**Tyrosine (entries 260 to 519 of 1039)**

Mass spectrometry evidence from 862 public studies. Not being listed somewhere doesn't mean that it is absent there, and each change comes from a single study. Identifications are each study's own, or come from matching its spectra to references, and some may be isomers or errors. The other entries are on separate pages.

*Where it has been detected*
larva (Galleria mellonella) [1 study]
egg yolk (Gallus gallus) [1 study]
muscle (Gallus gallus) [1 study]
tofu (Glycine max) [1 study]
plant tissue (Glycine max) [1 study]
thallus (Gracilaria) [1 study]
cricket (Gryllidae) [1 study]
cultured cells (Haemophilus influenzae) [1 study]
latex (Hevea brasiliensis) [1 study]
autonomic ganglia cancer cell lines (Homo sapiens) [1 study]
biliary tract cancer cell lines (Homo sapiens) [1 study]
bone cancer cell lines (Homo sapiens) [1 study]
central nervous system cancer cell lines (Homo sapiens) [1 study]
endometrium cancer cell lines (Homo sapiens) [1 study]
haematopoietic and lymphoid cancer cell lines (Homo sapiens) [1 study]
large intestine cancer cell lines (Homo sapiens) [1 study]
lung cancer cell lines (Homo sapiens) [1 study]
esophagus cancer cell lines (Homo sapiens) [1 study]
ovary cancer cell lines (Homo sapiens) [1 study]
pancreas cancer cell lines (Homo sapiens) [1 study]
pleura cancer cell lines (Homo sapiens) [1 study]
salivary gland cancer cell lines (Homo sapiens) [1 study]
skin cancer cell lines (Homo sapiens) [1 study]
soft tissue cancer cell lines (Homo sapiens) [1 study]
stomach cancer cell lines (Homo sapiens) [1 study]
thyroid cancer cells (Homo sapiens) [1 study]
upper aerodigestive tract cancer cell lines (Homo sapiens) [1 study]
urinary tract cancer cells (Homo sapiens) [1 study]
infant stool (Homo sapiens) [1 study]
skin (Homo sapiens) [1 study]
PLC cells (Homo sapiens) [1 study]
tibia (Homo sapiens) [1 study]
cord blood serum (Homo sapiens) [1 study]
meconium (Homo sapiens) [1 study]
vaginal fluid (Homo sapiens) [1 study]
colon (Homo sapiens) [1 study]
SNU-668 cells (Homo sapiens) [1 study]
natural killer cells (Homo sapiens) [1 study]
milk (Homo sapiens) [1 study]
scalp (Homo sapiens) [1 study]
Jurkat cells (Homo sapiens) [1 study]
glioblastoma stem cells (Homo sapiens) [1 study]
armpit skin surface (Homo sapiens) [1 study]
keratinocytes (Homo sapiens) [1 study]
melanoma cells (Homo sapiens) [1 study]
pancreatic cyst fluid (Homo sapiens) [1 study]
BeWo cells (Homo sapiens) [1 study]
prostate (Homo sapiens) [1 study]
bone marrow plasma (Homo sapiens) [1 study]
muscle (Homo sapiens) [1 study]
HT-29 cells (Homo sapiens) [1 study]
HepG2 cells (Homo sapiens) [1 study]
B-cell ALL cell lines (Homo sapiens) [1 study]
B-cell lymphoma cell lines (Homo sapiens) [1 study]
CML cell lines (Homo sapiens) [1 study]
Ewing sarcoma cell lines (Homo sapiens) [1 study]
T-cell ALL cell lines (Homo sapiens) [1 study]
T-cell lymphoma cell lines (Homo sapiens) [1 study]
bile duct cancer cell lines (Homo sapiens) [1 study]
chondrosarcoma cell lines (Homo sapiens) [1 study]
colorectal cancer cell lines (Homo sapiens) [1 study]
endometrial cancer cell lines (Homo sapiens) [1 study]
esophageal cancer cell lines (Homo sapiens) [1 study]
giant cell tumor cells (Homo sapiens) [1 study]
glioma cells (Homo sapiens) [1 study]
other leukemia cell lines (Homo sapiens) [1 study]
NSCLC cell lines (Homo sapiens) [1 study]
small cell lung cancer cells (Homo sapiens) [1 study]
Burkitt lymphoma cell lines (Homo sapiens) [1 study]
diffuse large B-cell lymphoma cell lines (Homo sapiens) [1 study]
Hodgkin lymphoma cell lines (Homo sapiens) [1 study]
medulloblastoma cell lines (Homo sapiens) [1 study]
melanoma cell lines (Homo sapiens) [1 study]
mesothelioma cell lines (Homo sapiens) [1 study]
neuroblastoma cell lines (Homo sapiens) [1 study]
osteosarcoma cell lines (Homo sapiens) [1 study]
ovarian cancer cell lines (Homo sapiens) [1 study]
pancreatic cancer cell lines (Homo sapiens) [1 study]
skin fibroblasts (Homo sapiens) [1 study]
foreskin (Homo sapiens) [1 study]
HTR-8/SVneo cells (Homo sapiens) [1 study]
blood serum (Homo sapiens with Plasmodium falciparum) [1 study]
feces (Homo sapiens with microbial community) [1 study]
OVCAR-8 cells (Homo sapiens) [1 study]
NCI/ADR-RES cells (Homo sapiens) [1 study]
jejunum lumen (Homo sapiens) [1 study]
8988T cells (Homo sapiens) [1 study]
melanoma xenograft tumor (Homo sapiens with Mus musculus) [1 study]
blood platelets (Homo sapiens) [1 study]
induced pluripotent stem cells (Homo sapiens) [1 study]
lung progenitor cells (Homo sapiens) [1 study]
HaCaT cells (Homo sapiens) [1 study]
HK-2 cells (Homo sapiens) [1 study]
786-O cells (Homo sapiens) [1 study]
786-M1A cells (Homo sapiens) [1 study]
786-M2A cells (Homo sapiens) [1 study]
HOG cells (Homo sapiens) [1 study]
monocyte-derived macrophages (Homo sapiens) [1 study]
monocyte-derived macrophages (Homo sapiens with Leishmania donovani) [1 study]
midbrain organoids (Homo sapiens) [1 study]
neutrophils (Homo sapiens) [1 study]
thyroid (Homo sapiens) [1 study]
hPSC-derived Schwann cells (Homo sapiens) [1 study]
fallopian tube epithelial cells (Homo sapiens) [1 study]
ovarian cancer cells (Homo sapiens) [1 study]
BIN-67 cells (Homo sapiens) [1 study]
UOK262 cells (Homo sapiens) [1 study]
A549 cells (Homo sapiens with Rickettsia parkeri) [1 study]
kidney perfusate (Homo sapiens) [1 study]
amniotic fluid (Homo sapiens) [1 study]
inferior temporal gyrus (Homo sapiens) [1 study]
ICC21 cells (Homo sapiens) [1 study]
prostate tumor xenograft (Homo sapiens with Mus musculus) [1 study]
peripheral blood mononuclear cells (Homo sapiens) [1 study]
tumor-associated myeloid cells (Homo sapiens) [1 study]
colorectal cancer cells (Homo sapiens) [1 study]
esophagus (Homo sapiens) [1 study]
rectal tumor (Homo sapiens) [1 study]
KURAMOCHI cells (Homo sapiens) [1 study]
xenograft tumor (Homo sapiens with Mus musculus) [1 study]
cortical organoids (Homo sapiens) [1 study]
feces (Homo sapiens with Campylobacter) [1 study]
primary tumor (Homo sapiens) [1 study]
metastatic tumor (Homo sapiens) [1 study]
tear fluid (Homo sapiens) [1 study]
glioblastoma cells (Homo sapiens) [1 study]
JHOC-5 cells (Homo sapiens) [1 study]
skin-derived cells (Homo sapiens) [1 study]
CAL-120 cells (Homo sapiens) [1 study]
HCC1806 cells (Homo sapiens) [1 study]
Hs 578T cells (Homo sapiens) [1 study]
SUM159PT cells (Homo sapiens) [1 study]
pulmonary artery smooth muscle cells (Homo sapiens) [1 study]
MDA-MB-453 cells (Homo sapiens) [1 study]
lymphoblastoid cells (Homo sapiens) [1 study]
iPSC-derived cardiomyocytes (Homo sapiens) [1 study]
lung tumor (Homo sapiens) [1 study]
T cells (Homo sapiens) [1 study]
MIA PaCa-2 cells (Homo sapiens) [1 study]
iPSC-derived microglia (Homo sapiens) [1 study]
red blood cells (Homo sapiens with Plasmodium falciparum) [1 study]
monocytes (Homo sapiens) [1 study]
A375-VR cells (Homo sapiens) [1 study]
red blood cells (Homo sapiens with Babesia divergens) [1 study]
peritoneal fluid (Homo sapiens) [1 study]
MCF10A cells (Homo sapiens) [1 study]
IMR-90 cells (Homo sapiens) [1 study]
H1299 cells (Homo sapiens) [1 study]
A-498 cells (Homo sapiens) [1 study]
UMRC-2 cells (Homo sapiens) [1 study]
UMRC-6 cells (Homo sapiens) [1 study]
clear cell renal cell carcinoma (Homo sapiens) [1 study]
kidney (Homo sapiens) [1 study]
right atrium (Homo sapiens) [1 study]
cerebral cortex (Homo sapiens) [1 study]
lymphoblastoid cell lines (Homo sapiens) [1 study]
neural progenitor cells (Homo sapiens) [1 study]
iPSC-derived neural progenitor cells (Homo sapiens) [1 study]
iPSC-derived forebrain neurons (Homo sapiens) [1 study]
143B cells (Homo sapiens) [1 study]
143B cells (Homo sapiens with Saccharomyces cerevisiae) [1 study]
NALM-6 cells (Homo sapiens) [1 study]
REH cells (Homo sapiens) [1 study]
MDS-L cells (Homo sapiens) [1 study]
SEM cells from CNS (Homo sapiens) [1 study]
glioma stem cells (Homo sapiens) [1 study]
beer (Hordeum vulgare with Saccharomyces cerevisiae) [1 study]
shoot (Hordeum vulgare) [1 study]
stomach digesta (Kyphosus) [1 study]
foregut and midgut (Kyphosus cinerascens) [1 study]
hindgut (Kyphosus cinerascens) [1 study]
pyloric caeca (Kyphosus cinerascens) [1 study]
foregut and midgut (Kyphosus hawaiiensis) [1 study]
hindgut (Kyphosus hawaiiensis) [1 study]
pyloric caeca (Kyphosus hawaiiensis) [1 study]
foregut and midgut (Kyphosus sandwicensis) [1 study]
hindgut (Kyphosus sandwicensis) [1 study]
pyloric caeca (Kyphosus sandwicensis) [1 study]
foregut and midgut (Kyphosus vaigiensis) [1 study]
hindgut (Kyphosus vaigiensis) [1 study]
pyloric caeca (Kyphosus vaigiensis) [1 study]
cultured cells (Lacticaseibacillus casei) [1 study]
lettuce (Lactuca sativa) [1 study]
edible part (Lactuca sativa) [1 study]
flower (Lavandula angustifolia) [1 study]
seed (Lens culinaris) [1 study]
whole plant (Leonurus japonicus) [1 study]
seed (Linum usitatissimum) [1 study]
plant tissue (Lycium chinense) [1 study]
liver (Macaca fascicularis) [1 study]
hepatic portal vein serum (Macaca fascicularis) [1 study]
thallus (Macrocystis) [1 study]
fish muscle (Mallotus villosus) [1 study]
apple cider (Malus domestica) [1 study]
fruit (Malus domestica) [1 study]
pupa (Megachile rotundata) [1 study]
roasted turkey breast (Meleagris gallopavo) [1 study]
skeletal muscle (Meleagris gallopavo) [1 study]
ground meat (Meleagris gallopavo) [1 study]
muscle (Meleagris gallopavo) [1 study]
brain (Mesocricetus auratus) [1 study]
juvenile (Metacarcinus magister) [1 study]
blood plasma (Mirounga angustirostris) [1 study]
cultured cells (Mortierella alpina) [1 study]
gut (Mus musculus) [1 study]
mesenteric lymph node (Mus musculus) [1 study]
whole body (Mus musculus) [1 study]
foot (Mus musculus) [1 study]
eye organoids (Mus musculus) [1 study]
pancreatic islets (Mus musculus) [1 study]
ileal contents (Mus musculus) [1 study]
duodenum content (Mus musculus) [1 study]
small intestinal content (Mus musculus) [1 study]
ileum (Mus musculus) [1 study]
stomach (Mus musculus) [1 study]
mouse samples (Mus musculus) [1 study]
ovary (Mus musculus) [1 study]
muscle (Mus musculus) [1 study]
whole animal (Mus musculus) [1 study]
epididymal white adipose tissue (Mus musculus) [1 study]
pre-B cells (Mus musculus) [1 study]
hindbrain (Mus musculus) [1 study]
YA95 lymphoma cells (Mus musculus) [1 study]
AGY571 cells (Mus musculus) [1 study]
induced pluripotent stem cells (Mus musculus) [1 study]
embryonic stem cells (Mus musculus) [1 study]
feces (Mus musculus with Bacteroides acidifaciens) [1 study]
feces (Mus musculus with Clostridia) [1 study]
feces (Mus musculus with Escherichia coli) [1 study]
NIH-3T3 cells (Mus musculus) [1 study]
glioblastoma neurospheres (Mus musculus) [1 study]
RAW264.7 cells (Mus musculus) [1 study]
hypothalamus (Mus musculus) [1 study]
nucleus accumbens (Mus musculus) [1 study]
heart left ventricle (Mus musculus) [1 study]
cecal contents (Mus musculus with Clostridioides difficile) [1 study]
blood serum (Mus musculus with Pseudomonas aeruginosa) [1 study]
tumor interstitial fluid (Mus musculus) [1 study]
C2C12 myoblasts (Mus musculus) [1 study]
kidney cortex (Mus musculus) [1 study]
anterior cortex (Mus musculus) [1 study]
soft tissue sarcoma (Mus musculus) [1 study]
intestinal organoids (Mus musculus) [1 study]
cecal contents (Mus musculus with Bacteroides thetaiotaomicron with Clostridium sporogenes with Escherichia coli) [1 study]
cecal contents (Mus musculus with Bacteroides thetaiotaomicron with Clostridium sporogenes with Escherichia coli with Clostridioides difficile) [1 study]
cecal contents (Mus musculus with Bacteroides thetaiotaomicron with Collinsella aerofaciens with Eubacterium rectale with Parabacteroides distasonis with Edwardsiella tarda) [1 study]
cecal contents (Mus musculus with Bacteroides thetaiotaomicron with Collinsella aerofaciens with Eubacterium rectale with Parabacteroides distasonis with Edwardsiella tarda with Clostridium sporogenes) [1 study]
cecal contents (Mus musculus with Bacteroides thetaiotaomicron) [1 study]
cecal contents (Mus musculus with Anaerostipes sp.) [1 study]
cecal contents (Mus musculus with Citrobacter portucalensis) [1 study]
feces (Mus musculus with Bacteroides thetaiotaomicron with Collinsella aerofaciens with Eubacterium rectale with Parabacteroides distasonis with Edwardsiella tarda) [1 study]
feces (Mus musculus with Bacteroides thetaiotaomicron with Collinsella aerofaciens with Eubacterium rectale with Parabacteroides distasonis with Edwardsiella tarda with Clostridium sporogenes) [1 study]
feces (Mus musculus with Bacteroides thetaiotaomicron) [1 study]
feces (Mus musculus with Anaerostipes sp.) [1 study]
feces (Mus musculus with Citrobacter portucalensis) [1 study]
blood serum (Mus musculus with Bacteroides thetaiotaomicron with Collinsella aerofaciens with Eubacterium rectale with Parabacteroides distasonis with Edwardsiella tarda) [1 study]
blood serum (Mus musculus with Bacteroides thetaiotaomicron with Collinsella aerofaciens with Eubacterium rectale with Parabacteroides distasonis with Edwardsiella tarda with Clostridium sporogenes) [1 study]
blood serum (Mus musculus with Bacteroides thetaiotaomicron) [1 study]
blood serum (Mus musculus with Clostridium sporogenes) [1 study]
blood serum (Mus musculus with Anaerostipes sp.) [1 study]